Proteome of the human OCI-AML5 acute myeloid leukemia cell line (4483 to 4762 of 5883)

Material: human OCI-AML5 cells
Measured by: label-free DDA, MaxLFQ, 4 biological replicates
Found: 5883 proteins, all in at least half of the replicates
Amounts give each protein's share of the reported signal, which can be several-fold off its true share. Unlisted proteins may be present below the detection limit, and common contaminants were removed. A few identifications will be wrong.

STEEP1 | 11 ppm, found in 3 of 4
BOLA1 | 11 ppm
SMIM12 | 10 ppm
GATB | 10 ppm
WBP2 | 10 ppm
DTNBP1 | 10 ppm
DNMT3A | 10 ppm
ZNF24 | 10 ppm
TRIT1 | 10 ppm
HIRA | 10 ppm
PDCD2 | 10 ppm
AMDHD2 | 10 ppm
RRP36 | 10 ppm
NFYB | 10 ppm
ZKSCAN1 | 10 ppm
PTGIS | 10 ppm
ANTXR2 | 10 ppm
CAST | 10 ppm, found in 3 of 4
GTF2H1 | 10 ppm
MGME1 | 10 ppm
GPSM3 | 10 ppm
VMA22 | 10 ppm
RTN4IP1 | 10 ppm
CCNH | 10 ppm
RBCK1 | 10 ppm, found in 3 of 4
TTC9C | 10 ppm
ADAM17 | 10 ppm
DNMBP | 10 ppm
USP32 | 10 ppm
PARVB | 10 ppm
PRPF18 | 10 ppm
MED27 | 10 ppm, found in 3 of 4
PATJ | 10 ppm
ZNF592 | 10 ppm
SLC39A3 | 10 ppm
TSSC4 | 10 ppm
ERGIC2 | 10 ppm
UBL7 | 10 ppm
TBC1D24 | 10 ppm
CLP1 | 10 ppm
IL6R | 10 ppm
IRF2BPL | 10 ppm
ENDOD1 | 10 ppm
TRMT61B | 10 ppm, found in 2 of 4
SHQ1 | 10 ppm, found in 2 of 4
UVRAG | 10 ppm
RRAS2 | 10 ppm
PISD | 10 ppm
SLC16A7 | 10 ppm
KMT2A | 10 ppm
CNOT6L | 10 ppm
TYK2 | 10 ppm
BLOC1S2 | 10 ppm
MED25 | 10 ppm
C2CD5 | 10 ppm
ENG | 10 ppm
PDXP | 10 ppm
ICAM2 | 10 ppm
HAUS4 | 10 ppm
UFSP2 | 10 ppm
SPTY2D1 | 10 ppm
SLC20A1 | 10 ppm
PGPEP1 | 10 ppm
SNCA | 10 ppm
MTCH1 | 10 ppm
HSPA13 | 10 ppm
PTPN9 | 10 ppm
TTC5 | 10 ppm
MICU1 | 10 ppm
RPS19BP1 | 10 ppm
RAB29 | 10 ppm
INTS8 | 10 ppm
TCF20 | 10 ppm
CWC25 | 10 ppm
SDCCAG8 | 10 ppm
SEPTIN5 | 10 ppm
GPATCH11 | 10 ppm
BAZ2A | 10 ppm
MTRR | 10 ppm
PLSCR1 | 10 ppm
LSM5 | 10 ppm
PTGS1 | 10 ppm
PIAS4 | 9.9 ppm, found in 3 of 4
MALSU1 | 9.9 ppm
WBP4 | 9.9 ppm
BRD1 | 9.9 ppm
DENND4C | 9.9 ppm
CARD8 | 9.9 ppm
FAM241A | 9.9 ppm
MRPS18C | 9.9 ppm, found in 3 of 4
TRIM27 | 9.9 ppm
BLOC1S1 | 9.9 ppm
TIPIN | 9.9 ppm
SMARCD1 | 9.8 ppm, found in 3 of 4
PDP1 | 9.8 ppm
SREK1IP1 | 9.8 ppm
ATXN3 | 9.8 ppm
RBIS | 9.8 ppm
OMA1 | 9.8 ppm, found in 3 of 4
ZC3H7B | 9.8 ppm
SLC39A11 | 9.7 ppm
VKORC1 | 9.7 ppm
GCSH | 9.7 ppm
KLF16 | 9.7 ppm
TARBP2 | 9.7 ppm
CASC3 | 9.7 ppm
SLC43A1 | 9.7 ppm
TOP3A | 9.7 ppm
CDS2 | 9.7 ppm
NFYC | 9.7 ppm
SGF29 | 9.7 ppm
INIP | 9.7 ppm
NFIC | 9.7 ppm
MOSPD2 | 9.6 ppm
MZT1 | 9.6 ppm
VAV2 | 9.6 ppm
NT5DC2 | 9.6 ppm
SGK3 | 9.6 ppm
TMEM131 | 9.6 ppm
MED29 | 9.6 ppm
WDCP | 9.6 ppm
NAA16 | 9.6 ppm
NFATC2IP | 9.6 ppm
CCDC88C | 9.6 ppm, found in 2 of 4
MED24 | 9.6 ppm
SPNS1 | 9.6 ppm
TCP11L1 | 9.6 ppm
ARMC10 | 9.6 ppm
PUDP | 9.5 ppm
XXYLT1 | 9.5 ppm, found in 3 of 4
ALG6 | 9.5 ppm
ZDHHC5 | 9.5 ppm
IFT25 | 9.5 ppm
FCGR1A/FCGR1BP | 9.5 ppm, found in 3 of 4
AACS | 9.5 ppm
VRK3 | 9.5 ppm
BRF1 | 9.5 ppm
TP53I11 | 9.5 ppm
KLC2 | 9.5 ppm
TMBIM6 | 9.4 ppm
HIGD1A | 9.4 ppm
AP1S1 | 9.4 ppm
SMYD3 | 9.4 ppm
CEP41 | 9.4 ppm
ZHX1 | 9.4 ppm
EIF2AK4 | 9.4 ppm
FCER2 | 9.4 ppm
ARFIP2 | 9.4 ppm
GCC2 | 9.4 ppm, found in 3 of 4
OSBPL3 | 9.4 ppm
SMAD1 | 9.4 ppm
ZNF146 | 9.4 ppm
MIS12 | 9.4 ppm
DAXX | 9.4 ppm
NRM | 9.4 ppm
GOSR2 | 9.4 ppm
CASP7 | 9.4 ppm
CD36 | 9.3 ppm, found in 2 of 4
ARMH3 | 9.3 ppm
ZNFX1 | 9.3 ppm
DEPTOR | 9.3 ppm
RAD51 | 9.3 ppm
ITPR3 | 9.3 ppm, found in 3 of 4
LENG9 | 9.3 ppm
ACTR5 | 9.3 ppm
SIRT6 | 9.3 ppm
CEP250 | 9.2 ppm, found in 3 of 4
SRXN1 | 9.2 ppm
LRMDA | 9.2 ppm
LRCH1 | 9.2 ppm
TAL1 | 9.2 ppm, found in 3 of 4
RPP25 | 9.2 ppm
UBE2H | 9.2 ppm
CCNB2 | 9.2 ppm
HERC5 | 9.2 ppm
CLASRP | 9.2 ppm
STK38L | 9.2 ppm
NUDT12 | 9.2 ppm, found in 3 of 4
COX7B | 9.1 ppm, found in 2 of 4
MACROH2A2 | 9.1 ppm
RASA2 | 9.1 ppm
STK3 | 9.1 ppm
YOD1 | 9.1 ppm
ZNF346 | 9.1 ppm
NPRL2 | 9.1 ppm
KMT2B | 9.1 ppm
TRAPPC1 | 9.1 ppm
PPP2CB | 9.1 ppm
PACC1 | 9.1 ppm
SIRT2 | 9.1 ppm
TMEM201 | 9.1 ppm
FADS1 | 9.1 ppm
ORC6 | 9 ppm
TADA3 | 9 ppm
ARIH2 | 9 ppm
RIPK2 | 9 ppm
IBA57 | 9 ppm
GAN | 9 ppm
SUN1 | 9 ppm
OPA3 | 9 ppm
GTF2H3 | 9 ppm
GCHFR | 9 ppm
EPM2AIP1 | 9 ppm
TSEN2 | 9 ppm
MED20 | 9 ppm
MED18 | 9 ppm
CIZ1 | 8.9 ppm
HINT3 | 8.9 ppm
TEX2 | 8.9 ppm
YY1AP1 | 8.9 ppm
NRROS | 8.9 ppm
ASRGL1 | 8.9 ppm
ARID3B | 8.9 ppm
DGCR8 | 8.9 ppm
ZDHHC3 | 8.9 ppm
COQ7 | 8.9 ppm
EHBP1L1 | 8.9 ppm
SLC25A4 | 8.9 ppm
TAF8 | 8.9 ppm
FOXK2 | 8.9 ppm
VRK2 | 8.9 ppm
NFKBIE | 8.9 ppm
MTG1 | 8.9 ppm
GLMP | 8.8 ppm, found in 3 of 4
ALDH3B1 | 8.8 ppm
INPP1 | 8.8 ppm, found in 3 of 4
CDIPT | 8.8 ppm, found in 3 of 4
FPGS | 8.8 ppm
NPEPL1 | 8.8 ppm
PIK3C2B | 8.8 ppm
TTC19 | 8.8 ppm
ZNF593 | 8.8 ppm
SLC4A7 | 8.8 ppm
ANKS1A | 8.8 ppm, found in 3 of 4
VTI1A | 8.8 ppm
GET4 | 8.8 ppm
ATG16L1 | 8.8 ppm, found in 3 of 4
TRUB2 | 8.8 ppm
NAXD | 8.8 ppm
RAB43 | 8.8 ppm
SLC43A3 | 8.8 ppm
TJAP1 | 8.8 ppm
NUDT16 | 8.7 ppm, found in 3 of 4
RAI1 | 8.7 ppm
AFG1L | 8.7 ppm, found in 2 of 4
ZFAND5 | 8.7 ppm
HMCES | 8.7 ppm
EXD2 | 8.7 ppm
COG3 | 8.7 ppm
TBCEL | 8.7 ppm, found in 3 of 4
MPDU1 | 8.7 ppm
ELOVL1 | 8.7 ppm
ZWILCH | 8.7 ppm
TRIM32 | 8.7 ppm
ZFAND6 | 8.6 ppm
SLC33A1 | 8.6 ppm
PLPPR3 | 8.6 ppm
BCL7A | 8.6 ppm
CHST11 | 8.6 ppm
TCF12 | 8.6 ppm
TRAPPC10 | 8.6 ppm
EEPD1 | 8.6 ppm, found in 3 of 4
NAF1 | 8.6 ppm
DERPC | 8.5 ppm
POLG | 8.5 ppm
DHRS4 | 8.5 ppm
BNIP2 | 8.5 ppm
CDK8 | 8.5 ppm, found in 3 of 4
LMF2 | 8.5 ppm
TSEN54 | 8.5 ppm
SENP1 | 8.5 ppm
CASP6 | 8.5 ppm
MVB12A | 8.5 ppm
LDB1 | 8.5 ppm
CSF1R | 8.5 ppm
ARSA | 8.5 ppm
NFXL1 | 8.5 ppm
GPCPD1 | 8.5 ppm
SETMAR | 8.4 ppm, found in 3 of 4
NUDT7 | 8.4 ppm